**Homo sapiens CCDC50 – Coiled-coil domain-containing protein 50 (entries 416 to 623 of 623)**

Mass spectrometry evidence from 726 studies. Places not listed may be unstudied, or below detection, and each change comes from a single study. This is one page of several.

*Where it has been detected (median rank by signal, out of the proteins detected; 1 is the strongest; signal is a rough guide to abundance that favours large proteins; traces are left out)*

  KM12SM cells  no. 4100 of 6700 (1 study)
  induced pluripotent stem cells  no. 4400 of 7900 (9 studies, middle half 3200 to 4600)
  MelJuSo cells  no. 4100 of 6700 (1 study)
  MM6 cells  no. 3900 of 5900 (1 study)
  testis  no. 3900 of 5700 (1 study)
  N/TERT-1 keratinocytes  no. 4200 of 6900 (1 study)
  kidney cortex  no. 4000 of 6200 (1 study)
  colorectal cancer organoids  no. 4100 of 6300 (2 studies, 3800 to 4300)
  SIG-M5 cells  no. 4000 of 5800 (1 study)
  OCI-AML3 cells  no. 4100 of 6000 (1 study)
  GP2d cells  no. 4300 of 6700 (1 study)
  KM12C cells  no. 4300 of 6800 (1 study)
  fibroblasts (Homo sapiens with human cytomegalovirus)  no. 4300 of 6600 (1 study)
  LS1034 cells  no. 4700 of 7900 (1 study)
  transplanted colon organoids  no. 4300 of 6700 (1 study)
  prefrontal cortex  no. 4900 of 8500 (1 study)
  PLB-985 cells  no. 4100 of 5900 (1 study)
  OV231 cells  no. 4500 of 7200 (1 study)
  MV4-11 cells  no. 4900 of 8400 (2 studies, 4700 to 5200)
  iPSC-derived cardiac cells  no. 4400 of 6800 (1 study)
  Merkel cell carcinoma xenograft tumor (Homo sapiens with Mus musculus)  no. 5600 of 11000 (1 study)
  KYSE-270 cells  no. 5000 of 8300 (1 study)
  mobilized peripheral blood CD34+ cells  no. 5000 of 8300 (1 study)
  IMR-90 cells  no. 4800 of 7500 (1 study)
  enteroids  no. 4400 of 6300 (1 study)
  CD4+ T cells  no. 4800 of 7700 (1 study)
  PSN1 cells  no. 5300 of 8900 (1 study)
  BE(2)-C cells  no. 4800 of 7400 (1 study)
  white matter  no. 4600 of 6900 (1 study)
  exocrine pancreas  no. 4700 of 6700 (1 study)
  SW1463 cells  no. 5400 of 8600 (1 study)
  articular chondrocytes  no. 5000 of 7200 (1 study)
  iPSC-derived dopaminergic neurons  no. 5700 of 8800 (1 study)
  cultured cancer cells  no. 5700 of 8300 (1 study)

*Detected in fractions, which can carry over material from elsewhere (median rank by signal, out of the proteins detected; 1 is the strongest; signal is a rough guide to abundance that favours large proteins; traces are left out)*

  endothelial cell-pericyte junctions, cell-cell junctions  no. 67 of 630 (1 study)
  OMM2.5 cells, extracellular vesicles  no. 210 of 1600 (1 study)
  virions (Zaire ebolavirus with Homo sapiens)  no. 350 of 3300 (1 study)
  NLF cells, plasma membrane  no. 730 of 4300 (1 study)
  iPSC-derived astrocytes, extracellular vesicles (Homo sapiens with JC polyomavirus)  no. 670 of 3600 (1 study)
  iPSC-derived astrocytes, extracellular vesicles  no. 740 of 3600 (1 study)
  cancer-associated fibroblasts, culture medium  no. 850 of 4100 (1 study)
  COLO 205 cells, extracellular vesicles  no. 620 of 2100 (1 study)
  colorectal cancer cell lines, culture medium  no. 880 of 4100 (1 study)
  fibroblasts, cytosol  no. 1100 of 6100 (1 study)
  HEK293 cells, soluble fraction  no. 990 of 4300 (1 study)
  fibroblasts, cytosol (Homo sapiens with Murine respirovirus)  no. 1200 of 5900 (1 study)
  Huh7 cells, cytoplasm  no. 1300 of 5700 (1 study)
  MDA-MB-231 cells, cytosol  no. 1100 of 4200 (1 study)
  IMR-90 cells, soluble fraction  no. 2000 of 7100 (1 study)
  engineered vascular tissue, soluble extract  no. 2300 of 8100 (1 study)

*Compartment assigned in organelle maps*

  mitochondrion (UniProt gives cytoplasm)  MRC-5 cells, fibroblasts
  cytosol  SGBS adipocytes, SGBS preadipocytes

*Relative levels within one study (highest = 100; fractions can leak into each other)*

  haematopoietic and lymphoid cancer cell lines 100, skin cancer cell lines 87, urinary tract cancer cells 79, kidney cancer cell lines 73, down to biliary tract cancer cell lines 33
  HCC1937 cells 100, BT-549 cells 77, HCC1954 cells 71, HCC70 cells 70, down to LCC2 cells 41
  HCC1937 cells 100, MDA-MB-231 cells 81, BT-549 cells 67, MDA-MB-468 cells 45, down to SUM185PE cells 17
  liver sinusoidal endothelial cells 100, hepatic stellate cells 13, hepatocytes 4, Kupffer cells 2
  foreskin fibroblasts 100, embryoid bodies 71, embryonic stem cells 50
  foreskin fibroblasts 100, embryoid bodies 59, embryonic stem cells 37
  SD-1 cells 100, KG-1a cells 53, OCI-AML2 cells 41, SET-2 cells 40, down to MV4-11 cells 6
  G-361 cells 100, SK-MEL-3 cells 87, SH-4 cells 85, RPMI-7951 cells 65, down to A375 cells 43
  CCRF-SB cells 100, COG-LL-356h cells 59, Kasumi-10 cells 42, 380 cells 41, down to MOLT-16 cells 3
  COR-L24 cells 100, TT cells 91, SU.86.86 cells 53, KYSE-270 cells 33
  HUVEC 100, iPSC-derived endothelial cells 52, induced pluripotent stem cells 6
  adipocytes 100, white adipose tissue 84, stromal vascular fraction 45
  U2OS cells 100, RPE1 cells 96, HCT116 cells 45, HEK293T cells 34
  Hep3B cells 100, SNU-182 cells 92, Huh7 cells 68, HLF cells 66, down to HepG2 cells 29
  SK-MEL-2 cells 100, BLM cells 96, SK-MEL-147 cells 95, NCI-H1975 cells 77, down to MCF7 cells 22
  cancer-associated fibroblasts culture medium 100, colorectal cancer cell lines culture medium 96, pancreatic cancer cell lines culture medium 50, lung cancer cell lines culture medium 40
  AsPC-1 cells 100, MIA PaCa-2 cells 69, PANC-1 cells 47, Panc 10.05 cells 24, down to HPAC cells 16
  U2OS cells 100, HEK293 cells 45, RKO cells 28, K562 cells 28, down to Jurkat cells 2
  Hep3B cells 100, SNU-182 cells 92, PH5CH-LTm cells 79, PH5CM-LTb1 cells 72, down to HepG2 cells 29
  SK-OV-3 cells 100, A2780 cells 74, JHOC-5 cells 58, ES-2 cells 57, down to IGROV1 cells 16
  NOMO-1 cells 100, K562 cells 91, MOLM-16 cells 31

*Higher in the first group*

  gemcitabine (20 nM, 24 h) vs untreated, in human A375 melanoma cells: 1.6× (n=3)
  BRAF-inhibitor-resistant A375R vs parental A375, both DMSO-treated, in BRAF-inhibitor-resistant human A375R melanoma cells selected with PLX4032 vs human A375 melanoma cells: 2× (n=4)
  doxycycline-induced EWSR1-FLI1 knockdown vs untreated, in human A673 Ewing sarcoma cells with doxycycline-inducible EWSR1-FLI1 shRNA: 1.9× (n=3)
  TGS1 knockdown vs control shRNA, in human acute myeloid leukaemia cells: 1.7× (n=3)
  term vs second trimester gestation, in extracellular vesicles isolated from human amniotic fluid: 2.1× (n=6)
  48 h after BCR stimulation vs before stimulation, in primary chronic lymphocytic leukemia B cells from peripheral blood of patients, cultured ex vivo: 2× (n=6)
  96 h after BCR stimulation vs before stimulation, in primary chronic lymphocytic leukemia B cells from peripheral blood of patients, cultured ex vivo: 1.7× (n=6)
  cortical organoids (IDMA medium) vs undifferentiated iPSCs, in 10-week cortical organoids differentiated from human induced pluripotent stem cells vs human induced pluripotent stem cells (UCLiOO017-A-1 line): 2.8× (n=3)
  embryoid body differentiation vs undifferentiated stem cells, in embryoid bodies differentiated from human H9 embryonic stem cells vs human H9 embryonic stem cells: 1.4× (n=3)
  embryoid body differentiation vs undifferentiated stem cells, in embryoid bodies differentiated from human HS980 embryonic stem cells vs human HS980 embryonic stem cells: 1.6× (n=3)
  gefitinib-resistant HCC827/GR vs parental HCC827, in human HCC827 lung adenocarcinoma cells: 5× (n=3)
  CSC-enriched spheroids in serum-free 3D culture vs adherent parental cells in serum-containing medium, in human HCT116 colorectal cancer cells: 14× (n=3)
  chronic heat stress 39 °C for 4 days vs 37 °C, Hsp90α knockout, in human HEK293T cells: 1.8× (n=3)
  induced hepatocytes vs iPSCs, both control, in induced hepatocytes differentiated from human iPSCs in culture vs human induced pluripotent stem cells: 2.5× (n=5)
  Ngn2-induced neurons (18 days) vs hiPSCs, in human hiPSC-derived Ngn2-induced neurons vs human hiPSCs: 3.3× (n=2)
  differentiation time point 10 vs time point 1, in human iPSC-derived NGN2-induced glutamatergic neurons: 6.4× (n=2)
  day 1 vs day 0 of neuronal differentiation, in H9 human embryonic stem cells differentiating into induced neurons by NGN2 induction: 1.7× (n=2)
  day 2 vs day 0 of neuronal differentiation, in H9 human embryonic stem cells differentiating into induced neurons by NGN2 induction: 1.9× (n=2)
  day 4 vs day 0 of neuronal differentiation, in H9 human embryonic stem cells differentiating into induced neurons by NGN2 induction: 2.3× (n=2)
  day 6 vs day 0 of neuronal differentiation, in H9 human embryonic stem cells differentiating into induced neurons by NGN2 induction: 2.7× (n=2); this study has 3 more such comparisons
  day 7 of neuronal induction vs undifferentiated iPSCs, in human iPSC-derived cells carrying doxycycline-inducible NGN2, cultured feeder-free: 3× (n=3)
  iPSC-derived endothelial cells (day 21) vs undifferentiated iPSCs, in human iPSC-derived endothelial cells vs human induced pluripotent stem cells: 8.4× (n=3)
  day 17 of differentiation vs day 0, in human induced pluripotent stem cells differentiated into keratinocytes in culture: 2× (n=5)
  passage 0 vs day 17 of differentiation, in human induced pluripotent stem cells differentiated into keratinocytes in culture: 1.5× (n=5)
  IFNγ plus LPS vs IL-4 (48 h), in macrophages differentiated from human induced pluripotent stem cells: 1.8× (n=3)
  day 3 of neuronal differentiation vs undifferentiated iPSCs, in human KOLF2.1J iPSCs differentiated into neurons in culture: 2.9× (n=5)
  day 7 of neuronal differentiation vs undifferentiated iPSCs, in human KOLF2.1J iPSCs differentiated into neurons in culture: 2× (n=5)
  day 10 of neuronal differentiation vs undifferentiated iPSCs, in human KOLF2.1J iPSCs differentiated into neurons in culture: 3.6× (n=5)
  day 14 of neuronal differentiation vs undifferentiated iPSCs, in human KOLF2.1J iPSCs differentiated into neurons in culture: 3× (n=5); this study has 2 more such comparisons
  chronic BRAF-inhibitor resistant vs parental, both DMSO-treated, in human K029A melanoma cells: 1.7× (n=3)
  ATP6V1E1 knockdown vs non-targeting control, in lysosomes isolated by Lyso-IP from human K562 CRISPRi cells (total lysosomal extract): 1.5× (n=3)
  aortic valve stenosis vs mitral valve regurgitation, in left ventricular myocardial tissue of human adults: 2× (n=17)
  hepatocellular carcinoma tumor vs matched adjacent non-tumor tissue, in liver tissue of hepatocellular carcinoma patients: 1.8× (n=8)
  day 15 of differentiation vs day 0, wild type, in human LUHMES cells differentiated towards neurons in culture: 1.9× (n=3)
  MDA-MB-231 triple-negative breast cancer cells vs non-tumorigenic MCF-10A cells, in human MDA-MB-231 breast cancer cells vs human MCF-10A breast epithelial cells: 1.8× (n=9)
  M1 polarization (LPS + IFN-gamma) vs M2 polarization (IL-4 + IL-13), in in vitro polarized macrophages derived from blood monocytes of healthy donors: 2.7× (n=3)
  IGF1 supplementation vs none, day 5 of differentiation, in primary human myotubes differentiated in culture from skeletal muscle myoblasts in serum-free medium: 2× (n=4)
  neural progenitor cells vs pluripotent stem cells, in neural progenitor cells differentiated from human induced pluripotent stem cells vs human induced pluripotent stem cells: 1.9× (n=6)
  day 120 vs day 40 in hSYN1::dTomato+ neurons, in hSYN1::dTomato-positive cells FACS-sorted from telencephalic organoids grown from human H9 dual reporter stem cells: 1.4× (n=3)
  MEK inhibitor (72 h) vs DMSO, in human high-grade serous ovarian cancer cells: 1.9× (n=3)
  PC3 prostate cancer cells vs benign RWPE-1 cells, both in MEM, in human PC3 prostate cancer cells vs human RWPE-1 benign prostate epithelial cells: 2.3× (n=3)
  doxycycline-induced EWSR1-FLI1 knockdown vs untreated, in human RD-ES Ewing sarcoma cells with doxycycline-inducible EWSR1-FLI1 shRNA: 2.1× (n=3)
  48 h after enzymatic dissociation vs undissociated monolayer, in human induced pluripotent stem cell-derived retinal pigment epithelium monolayers: 1.4× (n=3)
  differentiated vs undifferentiated, wild type, in human SH-SY5Y neuroblastoma cells: 1.8× (n=3)
  4 days vs 0 min of differentiation, in human pluripotent stem cells differentiating into cerebral organoids: 1.4× (n=4)
  8 days vs 0 min of differentiation, in human pluripotent stem cells differentiating into cerebral organoids: 1.7× (n=4)

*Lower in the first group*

  22Rv1 prostate cancer cells vs benign RWPE-1 cells, both in MEM, in human 22Rv1 prostate cancer cells vs human RWPE-1 benign prostate epithelial cells: 2.8× (n=3)
  6-thioguanine vs untreated, in parental cells, in human A375 melanoma cells: 2× (n=3, technical repeats)
  gefitinib (48 h) vs untreated, both with control siRNA, in human A431 epidermoid carcinoma cells: 1.4× (n=3)
  STBD1 siRNA knockdown vs control siRNA, in human clear cell renal cell carcinoma (ccRCC) cell line cells: 1.7× (n=3)
  cortical organoids (BrainPhys medium) vs undifferentiated iPSCs, in 10-week cortical organoids differentiated from human induced pluripotent stem cells vs human induced pluripotent stem cells (UCLiOO017-A-1 line): 2.6× (n=3)
  orthochromatic stage vs polychromatophilic stage, in FACS-sorted erythroid cells from in vitro differentiation of human CD34+ hematopoietic stem and progenitor cells: 2.2× (n=4)
  UVA irradiation (24 h) vs unirradiated, in human HaCaT keratinocyte cell line: 1.5× (n=5)
  indisulam (24 h) vs DMSO, in human HCT116 cells: 1.5× (n=6)
  GTPBP8 knockout vs wild type, in mitochondria isolated from human HEK293 cells: 4.7× (n=3)
  TSPAN2 overexpression vs CD63 overexpression, in extracellular vesicles from human HEK-293T cells: 1.7× (n=3)
  HNF4A SUMO consensus motif mutant (K365R, D367A) vs wild type, at day 9, in hepatic progenitor cells (day 9 of differentiation) derived from human embryonic stem cells: quantified only in Day 9 WT (n=4)
  MVA infection (18 h) vs mock-infected, in human HFFF-TERT telomerase-immortalised foreskin fibroblasts: 1.3× (n=2)
  Torin2 (24 h) vs DMSO, in human HMC3 microglial cells: 2× (n=3)
  miR-940 overexpression vs control pre-miR transfection, in human HT-1080 fibrosarcoma cells: quantified only in control miR (n=4)
  RSL3 vs vehicle (DMSO), in human HT-1080 fibrosarcoma cells: 1.4× (n=3)
  MERS-CoV infection (24 h) vs mock, in human Huh7 hepatoma cells: 1.4× (n=3)
  10 µM DUBTAC A1 (48 h) vs DMSO, in human Huh7 cells: 1.6× (n=3)
  iPSC 201B7 vs parental dermal fibroblasts, in human induced pluripotent stem cells 201B7 vs human dermal fibroblasts HDF1388 in culture: 2.9× (n=3)
  JC polyomavirus infection (day 28) vs mock infection, in small extracellular vesicles from the supernatant of human iPSC-derived astrocytes: 2× (n=4)
  TNFα and IL-1β stimulation (14 days) vs unstimulated, in small extracellular vesicles from the supernatant of human iPSC-derived astrocytes: 2.5× (n=5)
  H1N1 (MOI 5, 5 days) vs mock infection, in human iPSC-derived (KOLF2.1J) neurons differentiated for 21 days: 1.6× (n=3)
  HSV-1 (MOI 0.1, 5 days) vs mock infection, in human iPSC-derived (KOLF2.1J) neurons differentiated for 21 days: 3.9× (n=3)
  HSV-1 (MOI 1, 5 days) vs mock infection, in human iPSC-derived (KOLF2.1J) neurons differentiated for 21 days: 5× (n=3)
  day 7 of differentiation vs day 0 iPSCs, in human Ff-I01 iPSCs differentiated into hepatocyte-like cells in 2D culture: 1.4× (n=3)
  day 9 of differentiation vs day 0 iPSCs, in human Ff-I01 iPSCs differentiated into hepatocyte-like cells in 2D culture: 1.4× (n=3)
  day 11 of differentiation vs day 0 iPSCs, in human Ff-I01 iPSCs differentiated into hepatocyte-like cells in 2D culture: 1.5× (n=3)
  day 13 of differentiation vs day 0 iPSCs, in human Ff-I01 iPSCs differentiated into hepatocyte-like cells in 2D culture: 1.7× (n=3); this study has 2 more such comparisons
  differentiation day 1 (24 h) vs proliferating myoblasts (day -1), in immortalized human KM155C25 skeletal muscle satellite cells: 1.4× (n=3)
  differentiation day 2 (48 h) vs proliferating myoblasts (day -1), in immortalized human KM155C25 skeletal muscle satellite cells: 1.4× (n=3)
  differentiation day 3 (72 h) vs proliferating myoblasts (day -1), in immortalized human KM155C25 skeletal muscle satellite cells: 1.7× (n=3)
  differentiation day 4 (96 h) vs proliferating myoblasts (day -1), in immortalized human KM155C25 skeletal muscle satellite cells: 1.9× (n=3)
  CD44 siRNA knockdown vs control, in human MDA-MB-231 breast cancer cells: 1.3× (n=3)
  TR-57 (150 nM, 48 h) vs DMSO vehicle, in human MDA-MB-231 triple-negative breast cancer cells: 1.7× (n=11)
  formalin-fixed paraffin-embedded vs fresh frozen preservation, in WHO grade I meningioma tumour tissue from patients: 1.6× (n=8)
  100 nM crenolanib vs DMSO control, in human MOLM-14 acute myeloid leukemia cells: 1.7× (n=3)
  100 nM crenolanib vs DMSO control, in extracellular vesicles secreted by human MOLM-14 acute myeloid leukemia cells: 3.3× (n=3)
  10 nM crenolanib plus 50 nM HPI-1 vs DMSO control, in extracellular vesicles secreted by human MOLM-14 acute myeloid leukemia cells: 2.3× (n=3)
  LPS (100 ng/ml, 4 h) vs unstimulated, in CD14+ monocytes purified from human peripheral blood and cultured 4 h in RPMI with 5% FCS: 2.2× (n=5)
  long-term zinc treatment vs untreated, in human PC-3 prostate cancer cells: 4× (n=3)
  day 8 vs day 0 of neuronal induction, 3D culture, in human ReNcell neural stem cells differentiated into neurons: 1.8× (n=2)
  day 18 vs day 0 of neuronal induction, 3D culture, in human ReNcell neural stem cells differentiated into neurons: 2.5× (n=2)
  KSFM vs MEM culture medium in RWPE-1 cells, in human RWPE-1 benign prostate epithelial cells: 1.5× (n=3)
  10 µM TBBPA vs DMSO (8 days), in in vitro differentiated human SGBS adipocytes: 1.7× (n=4)
  retinoic acid in 10% FBS for 6 days vs undifferentiated, in human SH-SY5Y neuroblastoma cells: 1.7× (n=3)
  retinoic acid then retinoic acid plus TPA in 10% FBS for 6 days vs undifferentiated, in human SH-SY5Y neuroblastoma cells: 1.7× (n=3)
  retinoic acid in 3% FBS for 6 days vs undifferentiated, in human SH-SY5Y neuroblastoma cells: 1.7× (n=3)
  2 days after wounding vs 1 day after wounding, in full-thickness skin biopsies from leg wounds of healthy older adults: 1.5× (n=14)
  7 days after wounding vs 1 day after wounding, in full-thickness skin biopsies from leg wounds of healthy older adults: 1.5× (n=14)
  FB23-2 (8 µM, 24 h) vs DMSO, in patient-derived SU-DIPGXIII diffuse midline glioma cells: 1.6× (n=3)
  PMA-differentiated M0 macrophages vs undifferentiated THP-1 monocytes, in PMA-differentiated human THP-1 macrophages vs human THP-1 cells: 3.2× (n=3)
  reconditioning with whole blood vs decellularized, in tissue-engineered human veins: 1.4× (n=15)
  etoposide-resistant WERI-ETOR vs parental WERI-RB1, in human WERI-RB1 retinoblastoma cells: 2.4× (n=5)

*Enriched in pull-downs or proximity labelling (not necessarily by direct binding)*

  CLN3-HA pull-down in complete medium vs control pull-down, in anti-HA immunoprecipitates from human ARPE19 cells with doxycycline-inducible CLN3-HA: quantified only in CLN3 basal (n=3)
  CLN3-HA pull-down under starvation vs control pull-down, in anti-HA immunoprecipitates from human ARPE19 cells with doxycycline-inducible CLN3-HA: quantified only in CLN3 starved (n=3)
  GSE1-V5 pull-down vs untagged control pull-down, both etoposide-treated, in anti-V5 pull-downs from human HAP1 cells: 5.4× (n=3)
  Kir2.1 Δ314-315 mutant BioID vs transmembrane control BioID, in BirA*-FLAG bait BioID streptavidin pull-downs from human Flp-In T-REx 293 cells: 4.3× (n=3)
  anti-CCT3 IP vs mock IgG IP, nuclear fraction, in pull-downs from the nuclear fraction of DSP-crosslinked human HEK293-F cells: quantified only in nucleus CCT3 (n=4)
  APEX2-HspB2 with equimolar HspB3 vs APEX2-NLS control, in streptavidin pull-downs of biotinylated proteins from human HEK293T cells: 2.5× (n=2)
  TurboID::SQSTM1 pull-down vs TurboID alone, in streptavidin pull-downs of biotinylated proteins from human HEK-293T cells transduced with lentiviral constructs: 6.1× (n=4)
  APEX-p62 pull-down vs APEX alone, in APEX proximity-labelling pull-downs from human HEK293T cells: 2.9× (n=5)
  oligo-pS94-NME1 bait vs unphosphorylated NME1 bait, in NME1 pull-downs from human HEK293T cell lysate: quantified only in oligo-pS94-NME1 (n=4, technical repeats)
  RPL19-9xFLAG pull-down vs parental HEK293T pull-down, in anti-FLAG pull-downs from human HEK293T cells: 4.1× (n=4)
  RPS18-9xFLAG pull-down vs parental HEK293T pull-down, in anti-FLAG pull-downs from human HEK293T cells: 2.8× (n=4)
  BirA-alpha-catenin pull-down vs BirA empty vector, in streptavidin pull-downs from human Hep3B hepatocellular carcinoma cells expressing doxycycline-induced BirA-tagged proteins: quantified only in BirA-CTNNA1 (n=4)
  RNF4-TULIP2 pull-down vs RNF4-TULIP2-ΔGG pull-down, in Ni-NTA pull-downs of RNF4-TULIP2 constructs from human U2OS cells: 13× (n=2)

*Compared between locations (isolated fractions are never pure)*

  primary adipocytes vs stromal vascular fraction, in Homo sapiens: 2.2× higher (n=7)
  membrane/organelle fraction vs cytosol, resting cells, in Homo sapiens CD4+ T cells: 2.1× lower (n=3)
  cultured fibroblasts vs cultured keratinocytes, in Homo sapiens: 2.3× higher (n=5)
  foreskin fibroblasts vs H9 embryonic stem cells, in Homo sapiens: 2× higher (n=3)
  foreskin fibroblasts vs HS980 embryonic stem cells, in Homo sapiens: 2.7× higher (n=3)
  nuclear vs cytoplasmic fraction, mock-infected, in Homo sapiens foreskin fibroblasts: 1.8× lower (n=3)
  HepG2 cells vs PH5CH hepatocytes, in Homo sapiens: 1.8× lower (n=3)
  HT-29 cells vs iPSCs, in Homo sapiens: 1.6× higher (n=3)
  HUVECs vs iPSCs, in Homo sapiens: 16× higher (n=3)
  liver sinusoidal endothelial cells vs hepatocytes, in Homo sapiens: 18× higher (n=3)
  extracellular vesicle fraction vs soluble factor fraction, in serum-free conditioned medium of human MRC5 lung fibroblasts: quantified only in EV fraction (n=5)
  PC3 vs 22RV1 cells, both vehicle controls in full medium, in Homo sapiens: 2.1× higher (n=2)
  RKO cells vs iPSCs, in Homo sapiens: 1.6× higher (n=3)
  small extracellular vesicles vs cell lysate, in human SW620 colorectal cancer cells: quantified only in SW620 sEV (n=3)
  whole adipose tissue vs stromal vascular fraction, in Homo sapiens: 1.9× higher (n=7)

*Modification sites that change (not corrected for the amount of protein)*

  K119 ubiquitylation (GlyGly on lysine) (Q8IVM0): atrial fibrillation vs sinus rhythm, in left atrial appendage tissue of patients undergoing cardiac valve surgery: 2.3× higher (n=3)
  K129 ubiquitylation (GlyGly on lysine) (Q8IVM0): atrial fibrillation vs sinus rhythm, in left atrial appendage tissue of patients undergoing cardiac valve surgery: 3× higher (n=3)
  K152 ubiquitylation (GlyGly on lysine) (Q8IVM0): atrial fibrillation vs sinus rhythm, in left atrial appendage tissue of patients undergoing cardiac valve surgery: 2.1× higher (n=3)
  K215 ubiquitylation (GlyGly on lysine) (Q8IVM0): atrial fibrillation vs sinus rhythm, in left atrial appendage tissue of patients undergoing cardiac valve surgery: 1.7× higher (n=3)
  K300 ubiquitination (GlyGly-Lys) (Q8IVM0): SARS-CoV-2 infection (24 h) vs mock, in human A549-ACE2 cells: quantified only in SARS-CoV-2 24 h (n=4)
  S227 phosphorylation (Q8IVM0): vvDD-IL2 vaccinia virus infection vs mock, in human PANC-1 pancreatic carcinoma cells: 2.9× higher (n=4)
  Y144 tyrosine phosphorylation (Q8IVM0): CSK inhibitor (15 min) vs DMSO, in human HBL1 B-cell lymphoma cells: 1.7× higher (n=3)
  Y144 tyrosine phosphorylation (Q8IVM0): CSK inhibitor (120 min) vs DMSO, in human HBL1 B-cell lymphoma cells: 1.8× lower (n=3)
  Y279 tyrosine phosphorylation (Q8IVM0): CSK inhibitor (120 min) vs DMSO, in human HBL1 B-cell lymphoma cells: 2.3× lower (n=3)